# HSPA1B (Heat shock 70 kDa protein 1B) in Bos taurus

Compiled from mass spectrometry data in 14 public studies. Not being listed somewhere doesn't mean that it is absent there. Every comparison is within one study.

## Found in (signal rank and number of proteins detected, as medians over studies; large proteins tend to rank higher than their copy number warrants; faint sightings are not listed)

* oocytes [#14 of 840 (1 study)]
* 4-6 cell embryo [#25 of 1600 (1 study)]
* 8-12 cell embryo [#25 of 1600 (1 study)]
* embryo [#29 of 1700 (1 study)]
* anterior pituitary [#58 of 3800 (1 study)]
* blastocyst [#45 of 2000 (1 study)]
* rumen epithelium [#68 of 3000 (1 study)]
* skeletal muscle [#48 of 940 (1 study)]
* kidney [#120 of 5200 (1 study)]
* endometrial epithelial cells [#73 of 1700 (1 study)]
* submandibular gland [#100 of 3100 (1 study)]
* longissimus thoracis muscle [#47 of 600 (1 study)]
* myoblasts [#210 of 4800 (1 study)]
* corpus luteum [#180 of 1700 (1 study)]
* MDBK cells (Bos taurus with Caprine alphaherpesvirus 1) [#290 of 3100 (1 study)]
* MDBK cells [#340 of 3100 (1 study)]

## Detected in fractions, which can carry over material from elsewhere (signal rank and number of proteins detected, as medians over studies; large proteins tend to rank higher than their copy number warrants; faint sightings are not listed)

* BL20 cells, extracellular vesicles (Bos taurus with Theileria annulata) [#67 of 810 (1 study)]

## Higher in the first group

* corpus luteum of German Fleckvieh dairy cows | estrous cycle day 8-12 vs day 5-7 | 3.5-fold (n=8)
* primary bovine myoblast lines derived from skeletal muscle and expanded in culture | conventional differentiation medium vs undifferentiated myoblasts in myoblast medium | 1.8-fold (n=2)